Title: Putative fucosyltransferase-like protein (FUT12), Arabidopsis thaliana

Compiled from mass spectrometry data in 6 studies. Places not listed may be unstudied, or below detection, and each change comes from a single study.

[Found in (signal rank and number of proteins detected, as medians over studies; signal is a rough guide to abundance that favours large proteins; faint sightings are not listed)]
* seedling	no. 4000 of 6800 (1 study)
* root	no. 4700 of 7600 (3 studies, 3600 to 4700)

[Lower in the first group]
* seeds of Arabidopsis thaliana accession Cvi-0 | imbibed (48 h) vs after-ripened seeds, monosomal fraction | 2.3-fold (n=3)

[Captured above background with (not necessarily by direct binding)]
* streptavidin pull-downs from roots of Arabidopsis thaliana seedlings fed biotin | CASP1-TurboID vs plasma membrane TurboID (SYP122) | 5.9-fold (n=3)